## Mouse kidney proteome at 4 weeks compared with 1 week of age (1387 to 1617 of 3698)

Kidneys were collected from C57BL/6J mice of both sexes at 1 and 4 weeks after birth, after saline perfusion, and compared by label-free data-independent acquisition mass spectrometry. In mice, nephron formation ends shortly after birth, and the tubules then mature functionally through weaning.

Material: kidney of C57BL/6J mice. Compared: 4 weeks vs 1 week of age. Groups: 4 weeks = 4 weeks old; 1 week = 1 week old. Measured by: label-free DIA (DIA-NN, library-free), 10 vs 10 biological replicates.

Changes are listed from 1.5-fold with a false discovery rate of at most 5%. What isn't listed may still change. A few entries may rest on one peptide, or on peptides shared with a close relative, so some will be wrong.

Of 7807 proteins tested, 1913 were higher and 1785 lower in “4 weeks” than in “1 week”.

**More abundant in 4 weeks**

| gene | protein id | name | factor | consistent replicates |
| --- | --- | --- | --- | --- |
| Slc12a1 | P55014 | Solute carrier family 12 member 1 | 2.7x | 10/10 |
| Abhd5 | Q9DBL9 | 1-acylglycerol-3-phosphate O-acyltransferase ABHD5 | 2.7x | 10/10 |
| Hadh | Q61425 | Hydroxyacyl-coenzyme A dehydrogenase, mitochondrial | 2.7x | 10/10 |
| Fasn | P19096 | Fatty acid synthase | 2.7x | 10/10 |
| H2-L | P01897 | H-2 class I histocompatibility antigen, L-D alpha chain | 2.7x | 10/10 |
| Miox | Q9QXN5 | Inositol oxygenase | 2.7x | 10/10 |
| Slc9a3 | G3X939 | Sodium/hydrogen exchanger 3 | 2.7x | 10/10 |
| Slc26a4 | Q9R155 | Pendrin | 2.7x | 10/10 |
| Lyrm2 | Q8R033 | LYR motif-containing protein 2 | 2.7x | 10/10 |
| Vwa8 | Q8CC88 | von Willebrand factor A domain-containing protein 8 | 2.6x | 10/10 |
| Xlr4a | A2BI40 | X-linked lymphocyte-regulated 4A | 2.6x | 9/9 |
| Plxna4 | Q80UG2 | Plexin-A4 | 2.6x | 7/7 |
| Gpx4 | O70325 | Phospholipid hydroperoxide glutathione peroxidase GPX4 | 2.6x | 10/10 |
| Ugt1a1 | Q63886 | UDP-glucuronosyltransferase 1A1 | 2.6x | 9/9 |
| Ugt1a6 | Q64435 | UDP-glucuronosyltransferase 1A6 | 2.6x | 10/10 |
| Etfdh | Q921G7 | Electron transfer flavoprotein-ubiquinone oxidoreductase, mitochondrial | 2.6x | 10/10 |
| Ugdh | O70475 | UDP-glucose 6-dehydrogenase | 2.6x | 10/10 |
| Rpusd3 | Q14AI6 | Mitochondrial mRNA pseudouridine synthase Rpusd3 | 2.6x | 10/10 |
| Mapk8ip2 | Q9ERE9 | C-Jun-amino-terminal kinase-interacting protein 2 | 2.6x | 8/8 |
| Lyrm7 | Q9DA03 | Complex III assembly factor LYRM7 | 2.6x | 10/10 |
| Coq7 | P97478 | NADPH-dependent 3-demethoxyubiquinone 3-hydroxylase, mitochondrial | 2.6x | 10/10 |
| Pcdh7 | A0A0A6YY83 | Protocadherin 7 | 2.6x | 2/2 |
| Lyplal1 | Q3UFF7 | Lysophospholipase-like protein 1 | 2.6x | 10/10 |
| Tgm2 | P21981 | Protein-glutamine gamma-glutamyltransferase 2 | 2.6x | 10/10 |
| Atpsckmt | Q9D1Z3 | ATP synthase subunit C lysine N-methyltransferase | 2.6x | 9/9 |
| Tango2 | P54797 | Transport and Golgi organization 2 homolog | 2.6x | 10/10 |
| Mt-Cyb | P00158 | Cytochrome b | 2.6x | 10/10 |
| Helz | Q6DFV5 | Probable helicase with zinc finger domain | 2.6x | 4/4 |
| Slc25a3 | Q8VEM8 | Solute carrier family 25 member 3 | 2.6x | 10/10 |
| Atp5mk | Q78IK2 | ATP synthase F(0) complex subunit k, mitochondrial | 2.6x | 10/10 |
| Ncaph2 | Q8BSP2 | Condensin-2 complex subunit H2 | 2.6x | 5/5 |
| Mtco1 | P00397 | Cytochrome c oxidase subunit 1 | 2.6x | 10/10 |
| Rhbg | Q8BUX5 | Ammonium transporter Rh type B | 2.6x | 10/10 |
| Rmdn1 | Q9DCV4 | Regulator of microtubule dynamics protein 1 | 2.6x | 10/10 |
| Acot4 | Q8BWN8 | Peroxisomal succinyl-coenzyme A thioesterase | 2.6x | 10/10 |
| Atp6v1g3 | Q8BMC1 | V-type proton ATPase subunit G 3 | 2.6x | 10/10 |
| Scrn2 | Q8VCA8 | Secernin-2 | 2.6x | 10/10 |
| Micos13 | Q8R404 | MICOS complex subunit MIC13 | 2.6x | 10/10 |
| Ahcy | P50247 | Adenosylhomocysteinase | 2.6x | 10/10 |
| Nfs1 | Q9Z1J3 | Cysteine desulfurase | 2.6x | 10/10 |
| Chchd3 | Q9CRB9 | MICOS complex subunit Mic19 | 2.6x | 10/10 |
| Cyb5b | Q9CQX2 | Cytochrome b5 type B | 2.6x | 10/10 |
| Lzts3 | A2AHG0 | Leucine zipper putative tumor suppressor 3 | 2.6x | 10/10 |
| Apob | E9Q414 | Apolipoprotein B-100 | 2.6x | 10/10 |
| Slc7a9 | Q9QXA6 | b(0,+)-type amino acid transporter 1 | 2.6x | 10/10 |
| Nrap | Q80XB4 | Nebulin-related-anchoring protein | 2.6x | 7/8 |
| Tomm40l | Q9CZR3 | Mitochondrial import receptor subunit TOM40B | 2.6x | 10/10 |
| Lingo1 | Q9D1T0 | Leucine-rich repeat and immunoglobulin-like domain-containing nogo receptor-interacting protein 1 | 2.6x | 7/7 |
| Rap1gap | A2ALS5 | Rap1 GTPase-activating protein 1 | 2.6x | 10/10 |
| Plscr2 | Q9DCW2 | Phospholipid scramblase 2 | 2.6x | 10/10 |
| mt-Nd2 | P03893 | NADH-ubiquinone oxidoreductase chain 2 | 2.6x | 10/10 |
| Armcx6 | Q8K3A6 | Protein ARMCX6 | 2.6x | 8/8 |
| Tex2 | Q6ZPJ0 | Testis-expressed protein 2 | 2.6x | 10/10 |
| Nadk2 | Q8C5H8 | NAD kinase 2, mitochondrial | 2.6x | 10/10 |
| Cyb5r1 | Q9DB73 | NADH-cytochrome b5 reductase 1 | 2.6x | 10/10 |
| Atp6v1c2 | Q99L60 | V-type proton ATPase subunit C 2 | 2.6x | 10/10 |
| Baz1a | O88379 | Bromodomain adjacent to zinc finger domain protein 1A | 2.6x | 8/9 |
| Gm6569 | D3YTM9 | Predicted gene 6569 | 2.6x | 10/10 |
| Cyfip2 | Q5SQX6 | Cytoplasmic FMR1-interacting protein 2 | 2.6x | 10/10 |
| Slc12a6 | Q924N4 | Solute carrier family 12 member 6 | 2.6x | 10/10 |
| Tmem160 | Q9D938 | Transmembrane protein 160 | 2.6x | 10/10 |
| Letmd1 | Q924L1 | LETM1 domain-containing protein 1 | 2.5x | 10/10 |
| Sfxn5 | Q925N0 | Sideroflexin-5 | 2.5x | 10/10 |
| Fdx1 | P46656 | Adrenodoxin, mitochondrial | 2.5x | 10/10 |
| Ass1 | P16460 | Argininosuccinate synthase | 2.5x | 10/10 |
| Timm10 | P62073 | Mitochondrial import inner membrane translocase subunit Tim10 | 2.5x | 10/10 |
| Smim26 | Q3V460 | Gene model 561, (NCBI) | 2.5x | 10/10 |
| Rdh10 | Q8VCH7 | Retinol dehydrogenase 10 | 2.5x | 10/10 |
| Nherf1 | P70441 | Na(+)/H(+) exchange regulatory cofactor NHE-RF1 | 2.5x | 10/10 |
| Slc14a2 | Q8R4T9 | Urea transporter 2 | 2.5x | 10/10 |
| Xylb | Q3TNA1 | Xylulose kinase | 2.5x | 10/10 |
| Lin54 | Q571G4 | Protein lin-54 homolog | 2.5x | 2/2 |
| Ppcdc | Q8BZB2 | Phosphopantothenoylcysteine decarboxylase | 2.5x | 10/10 |
| Cldn10 | Q9Z0S6 | Claudin-10 | 2.5x | 10/10 |
| Ddx49 | Q4FZF3 | Probable ATP-dependent RNA helicase DDX49 | 2.5x | 8/8 |
| S100a1 | P56565 | Protein S100-A1 | 2.5x | 10/10 |
| Cbr4 | Q91VT4 | 3-oxoacyl-[acyl-carrier-protein] reductase | 2.5x | 10/10 |
| Slc25a13 | Q9QXX4 | Electrogenic aspartate/glutamate antiporter SLC25A13, mitochondrial | 2.5x | 10/10 |
| Ppip5k1 | A2ARP1 | Inositol hexakisphosphate and diphosphoinositol-pentakisphosphate kinase 1 | 2.5x | 8/8 |
| Eci1 | P42125 | Enoyl-CoA delta isomerase 1, mitochondrial | 2.5x | 10/10 |
| Immt | Q8CAQ8 | MICOS complex subunit Mic60 | 2.5x | 10/10 |
| Brwd3 | A2AHJ4 | Bromodomain and WD repeat-containing protein 3 | 2.5x | 5/5 |
| Acadvl | P50544 | Very long-chain specific acyl-CoA dehydrogenase, mitochondrial | 2.5x | 10/10 |
| Alox12 | P39655 | Polyunsaturated fatty acid lipoxygenase ALOX12 | 2.5x | 5/5 |
| Aco1 | P28271 | Cytoplasmic aconitate hydratase | 2.5x | 10/10 |
| Atp5pf | P97450 | ATP synthase peripheral stalk subunit F6, mitochondrial | 2.5x | 10/10 |
| Gatm | Q9D964 | Glycine amidinotransferase, mitochondrial | 2.5x | 10/10 |
| Wdpcp | Q8C456 | WD repeat-containing and planar cell polarity effector protein fritz homolog | 2.5x | 10/10 |
| Gstt2 | Q61133 | Glutathione S-transferase theta-2 | 2.5x | 10/10 |
| Inpp5j | P59644 | Phosphatidylinositol 4,5-bisphosphate 5-phosphatase A | 2.5x | 8/8 |
| Tapbp | Q9R233 | Tapasin | 2.5x | 10/10 |
| Lyrm4 | Q8K215 | LYR motif-containing protein 4 | 2.5x | 10/10 |
| Slc25a16 | Q8C0K5 | Solute carrier family 25 member 16 | 2.5x | 10/10 |
| Nudt7 | Q99P30 | Peroxisomal coenzyme A diphosphatase NUDT7 | 2.5x | 10/10 |
| Idh1 | O88844 | Isocitrate dehydrogenase [NADP] cytoplasmic | 2.5x | 10/10 |
| Por | P37040 | NADPH--cytochrome P450 reductase | 2.5x | 10/10 |
| Acaa1b | Q8VCH0 | 3-ketoacyl-CoA thiolase B, peroxisomal | 2.5x | 10/10 |
| Nudt13 | Q8JZU0 | NAD(P)H pyrophosphatase NUDT13, mitochondrial | 2.5x | 6/6 |
| Atp6v1c1 | Q9Z1G3 | V-type proton ATPase subunit C 1 | 2.5x | 10/10 |
| Rab25 | Q9WTL2 | Ras-related protein Rab-25 | 2.5x | 10/10 |
| Mars2 | Q499X9 | Methionine--tRNA ligase, mitochondrial | 2.5x | 10/10 |
| Tmt1b | Q9DD20 | Thiol S-methyltransferase TMT1B | 2.5x | 10/10 |
| Ces2g | E9PV38 | Carboxylic ester hydrolase | 2.5x | 10/10 |
| Fgf1 | P61148 | Fibroblast growth factor 1 | 2.5x | 10/10 |
| Sult1a1 | P52840 | Sulfotransferase 1A1 | 2.5x | 10/10 |
| Nbeal2 | Q6ZQA0 | Neurobeachin-like protein 2 | 2.5x | 10/10 |
| Sirt5 | Q8K2C6 | NAD-dependent protein deacylase sirtuin-5, mitochondrial | 2.5x | 10/10 |
| Mtatp6 | P00848 | ATP synthase F(0) complex subunit a | 2.5x | 9/9 |
| Myh14 | Q6URW6 | Myosin-14 | 2.5x | 10/10 |
| Amacr | O09174 | Alpha-methylacyl-CoA racemase | 2.5x | 10/10 |
| Ndufaf5 | A2APY7 | Arginine-hydroxylase NDUFAF5, mitochondrial | 2.5x | 10/10 |
| Ca15 | Q99N23 | Carbonic anhydrase 15 | 2.5x | 10/10 |
| Hykk | Q5U5V2 | Hydroxylysine kinase | 2.5x | 10/10 |
| Acsf3 | Q3URE1 | Malonate--CoA ligase ACSF3, mitochondrial | 2.5x | 10/10 |
| Slc25a19 | Q9DAM5 | Mitochondrial thiamine pyrophosphate carrier | 2.5x | 10/10 |

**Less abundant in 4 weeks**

| gene | accession | name | factor | consistent replicates |
| --- | --- | --- | --- | --- |
| Dcaf5 | Q80T85 | DDB1- and CUL4-associated factor 5 | 2.1x | 10/10 |
| Cxxc1 | Q9CWW7 | CXXC-type zinc finger protein 1 | 2.1x | 10/10 |
| Ptpn2 | Q06180 | Tyrosine-protein phosphatase non-receptor type 2 | 2.1x | 10/10 |
| Mrc1 | Q61830 | Macrophage mannose receptor 1 | 2.1x | 10/10 |
| Brd8 | Q8R3B7 | Bromodomain-containing protein 8 | 2.1x | 5/5 |
| Usp21 | Q9QZL6 | Ubiquitin carboxyl-terminal hydrolase 21 | 2.1x | 5/5 |
| Map3k7 | Q62073 | Mitogen-activated protein kinase kinase kinase 7 | 2.1x | 8/8 |
| Banf1 | O54962 | Barrier-to-autointegration factor | 2x | 10/10 |
| Adprh | P54923 | ADP-ribosylhydrolase ARH1 | 2x | 10/10 |
| Wdr43 | Q6ZQL4 | WD repeat-containing protein 43 | 2x | 9/9 |
| Sfr1 | Q8BP27 | Swi5-dependent recombination DNA repair protein 1 homolog | 2x | 8/8 |
| Tmem161a | Q8VCA6 | Transmembrane protein 161A | 2x | 3/3 |
| Tbl1x | Q9QXE7 | F-box-like/WD repeat-containing protein TBL1X | 2x | 10/10 |
| Las1l | A2BE28 | Ribosomal biogenesis protein LAS1L | 2x | 10/10 |
| Klhl22 | Q99JN2 | Kelch-like protein 22 | 2x | 10/10 |
| Med23 | Q80YQ2 | Mediator of RNA polymerase II transcription subunit 23 | 2x | 10/10 |
| Akr1b7 | P21300 | Aldo-keto reductase family 1 member B7 | 2x | 10/10 |
| U2af2 | P26369 | Splicing factor U2AF 65 kDa subunit | 2x | 10/10 |
| Baz1b | Q9Z277 | Tyrosine-protein kinase BAZ1B | 2x | 10/10 |
| Ddah2 | Q99LD8 | Putative hydrolase DDAH2 | 2x | 10/10 |
| Eif4e3 | Q9DBB5 | Eukaryotic translation initiation factor 4E type 3 | 2x | 4/5 |
| Homer3 | Q99JP6 | Homer protein homolog 3 | 2x | 10/10 |
| Dnajc17 | Q91WT4 | DnaJ homolog subfamily C member 17 | 2x | 7/7 |
| Ubr7 | Q8BU04 | Putative E3 ubiquitin-protein ligase UBR7 | 2x | 8/8 |
| Carm1 | Q9WVG6 | Histone-arginine methyltransferase CARM1 | 2x | 10/10 |
| Znf24 | Q91VN1 | Zinc finger protein 24 | 2x | 4/4 |
| Chd4 | Q6PDQ2 | Chromodomain-helicase-DNA-binding protein 4 | 2x | 10/10 |
| Ylpm1 | Q9R0I7 | YLP motif-containing protein 1 | 2x | 10/10 |
| Safb | D3YXK2 | Scaffold attachment factor B1 | 2x | 10/10 |
| Actr5 | Q80US4 | Actin-related protein 5 | 2x | 4/4 |
| Rrp12 | Q6P5B0 | RRP12-like protein | 2x | 10/10 |
| Ints7 | Q7TQK1 | Integrator complex subunit 7 | 2x | 10/10 |
| Thg1l | Q9CY52 | Probable tRNA(His) guanylyltransferase | 2x | 7/8 |
| Ppp1r8 | Q8R3G1 | Nuclear inhibitor of protein phosphatase 1 | 2x | 10/10 |
| Arnt | P53762 | Aryl hydrocarbon receptor nuclear translocator | 2x | 3/3 |
| Myo1b | P46735 | Unconventional myosin-Ib | 2x | 10/10 |
| Anp32e | P97822 | Acidic leucine-rich nuclear phosphoprotein 32 family member E | 2x | 10/10 |
| Cplx2 | P84086 | Complexin-2 | 2x | 9/9 |
| Cebpz | P53569 | CCAAT/enhancer-binding protein zeta | 2x | 3/3 |
| Znf512 | Q69Z99 | Zinc finger protein 512 | 2x | 10/10 |
| Snu13 | Q9D0T1 | NHP2-like protein 1 | 2x | 10/10 |
| Elmo2 | Q8BHL5 | Engulfment and cell motility protein 2 | 2x | 10/10 |
| Dtx3 | Q80V91 | Probable E3 ubiquitin-protein ligase DTX3 | 2x | 3/3 |
| Med18 | Q9CZ82 | Mediator of RNA polymerase II transcription subunit 18 | 2x | 7/7 |
| Mzt2 | Q9CQ25 | Mitotic-spindle organizing protein 2 | 2x | 8/8 |
| Ints11 | Q9CWS4 | Integrator complex subunit 11 | 2x | 10/10 |
| Slc25a24 | Q8BMD8 | Mitochondrial adenyl nucleotide antiporter SLC25A24 | 2x | 10/10 |
| Mcrip1 | Q3UGS4 | Mapk-regulated corepressor-interacting protein 1 | 2x | 10/10 |
| Hdac2 | P70288 | Histone deacetylase 2 | 2x | 10/10 |
| Golt1b | Q9CR60 | Vesicle transport protein GOT1B | 2x | 10/10 |
| Mzt1 | Q8BUR9 | Mitotic-spindle organizing protein 1 | 2x | 6/6 |
| Nosip | Q9D6T0 | Nitric oxide synthase-interacting protein | 2x | 10/10 |
| Ntmt1 | Q8R2U4 | N-terminal Xaa-Pro-Lys N-methyltransferase 1 | 2x | 10/10 |
| Khsrp | Q3U0V1 | Far upstream element-binding protein 2 | 2x | 10/10 |
| Pus10 | Q9D3U0 | tRNA pseudouridine synthase Pus10 | 2x | 10/10 |
| Arrb2 | Q91YI4 | Beta-arrestin-2 | 2x | 6/6 |
| Sumf2 | Q8BPG6 | Inactive C-alpha-formylglycine-generating enzyme 2 | 2x | 10/10 |
| Hnrnpr | Q8VHM5 | Heterogeneous nuclear ribonucleoprotein R | 2x | 10/10 |
| Rfc3 | Q8R323 | Replication factor C subunit 3 | 2x | 10/10 |
| Dhx8 | A2A4P0 | ATP-dependent RNA helicase DHX8 | 2x | 8/8 |
| Nfyb | P63139 | Nuclear transcription factor Y subunit beta | 2x | 8/8 |
| Taf1 | Q80UV9 | Transcription initiation factor TFIID subunit 1 | 2x | 4/4 |
| Plg | P20918 | Plasminogen | 2x | 10/10 |
| Erh | P84089 | Enhancer of rudimentary homolog | 2x | 10/10 |
| Igkv8-30 | A0A140T8M3 | Immunoglobulin kappa chain variable 8-30 | 2x | 8/8 |
| Cmss1 | Q9CZT6 | Protein CMSS1 | 2x | 8/8 |
| Rnaseh2a | Q9CWY8 | Ribonuclease H2 subunit A | 2x | 7/7 |
| Phc2 | Q9QWH1 | Polyhomeotic-like protein 2 | 2x | 10/10 |
| Cstf1 | Q99LC2 | Cleavage stimulation factor subunit 1 | 2x | 10/10 |
| Nrbp1 | Q99J45 | Nuclear receptor-binding protein | 2x | 10/10 |
| Ube2o | Q6ZPJ3 | (E3-independent) E2 ubiquitin-conjugating enzyme UBE2O | 2x | 10/10 |
| Sf3b5 | Q923D4 | Splicing factor 3B subunit 5 | 2x | 10/10 |
| Serpina3n | Q91WP6 | Serine protease inhibitor A3N | 2x | 10/10 |
| Pcf11 | G3X9Z4 | Pre-mRNA cleavage complex 2 protein Pcf11 | 2x | 3/3 |
| Mettl3 | Q8C3P7 | N(6)-adenosine-methyltransferase catalytic subunit METTL3 | 2x | 9/10 |
| Krit1 | Q6S5J6 | Krev interaction trapped protein 1 | 2x | 2/2 |
| Polr2e | Q80UW8 | DNA-directed RNA polymerases I, II, and III subunit RPABC1 | 2x | 10/10 |
| Ncl | P09405 | Nucleolin | 2x | 10/10 |
| Irf2bpl | Q8K3X4 | Probable E3 ubiquitin-protein ligase IRF2BPL | 2x | 10/10 |
| Brd4 | Q9ESU6 | Bromodomain-containing protein 4 | 2x | 10/10 |
| Man2b2 | O54782 | Epididymis-specific alpha-mannosidase | 2x | 10/10 |
| H4c1 | P62806 | Histone H4 | 2x | 10/10 |
| Npm1 | Q61937 | Nucleophosmin | 2x | 10/10 |
| Riox1 | Q9JJF3 | Ribosomal oxygenase 1 | 2x | 10/10 |
| Cdkn1b | P46414 | Cyclin-dependent kinase inhibitor 1B | 2x | 10/10 |
| Iws1 | Q8C1D8 | Protein IWS1 homolog | 2x | 10/10 |
| Smc6 | Q924W5 | Structural maintenance of chromosomes protein 6 | 2x | 3/3 |
| Tmem164 | Q6PHN7 | Transmembrane protein 164 | 2x | 3/3 |
| Glmn | Q8BZM1 | Glomulin | 2x | 10/10 |
| Tyms | P07607 | Thymidylate synthase | 2x | 10/10 |
| Ebna1bp2 | Q9D903 | Probable rRNA-processing protein EBP2 | 2x | 10/10 |
| Khdrbs1 | Q60749 | KH domain-containing, RNA-binding, signal transduction-associated protein 1 | 2x | 10/10 |
| Ccndbp1 | Q3TVC7 | Cyclin-D1-binding protein 1 | 2x | 2/2 |
| S100a9 | P31725 | Protein S100-A9 | 2x | 9/9 |
| Mllt10 | O54826 | Protein AF-10 | 2x | 9/9 |
| Myo9b | Q9QY06 | Unconventional myosin-IXb | 2x | 7/7 |
| Camlg | P49070 | Guided entry of tail-anchored proteins factor CAMLG | 2x | 4/4 |
| Paxip1 | Q6NZQ4 | PAX-interacting protein 1 | 2x | 2/2 |
| Manba | Q8K2I4 | Beta-mannosidase | 2x | 10/10 |
| Mybbp1a | Q7TPV4 | Myb-binding protein 1A | 2x | 10/10 |
| Snrpc | Q62241 | U1 small nuclear ribonucleoprotein C | 2x | 10/10 |
| Actl6a | Q9Z2N8 | Actin-like protein 6A | 2x | 10/10 |
| Arsg | Q3TYD4 | Arylsulfatase G | 2x | 7/7 |
| Wdr75 | Q3U821 | WD repeat-containing protein 75 | 2x | 10/10 |
| Znf22 | Q9ERU3 | Zinc finger protein 22 | 2x | 10/10 |
| Man1a2 | P39098 | Mannosyl-oligosaccharide 1,2-alpha-mannosidase IB | 2x | 8/8 |
| Actl6b | Q99MR0 | Actin-like protein 6B | 2x | 5/5 |
| Phactr2 | B1AVP0 | Phosphatase and actin regulator | 2x | 6/6 |
| Gtf2a2 | Q80ZM7 | Transcription initiation factor IIA subunit 2 | 2x | 8/8 |
| Mfap1a/Mfap1b | C0HKD8 | Microfibrillar-associated protein 1A | 2x | 10/10 |
| Slc39a1 | Q9QZ03 | Zinc transporter ZIP1 | 2x | 6/6 |
| Chtop | Q9CY57 | Chromatin target of PRMT1 protein | 2x | 10/10 |
| Anapc4 | Q91W96 | Anaphase-promoting complex subunit 4 | 2x | 10/10 |
| Hexa | P29416 | Beta-hexosaminidase subunit alpha | 2x | 10/10 |
| Nono | Q99K48 | Non-POU domain-containing octamer-binding protein | 2x | 10/10 |
| Smad4 | P97471 | Mothers against decapentaplegic homolog 4 | 2x | 10/10 |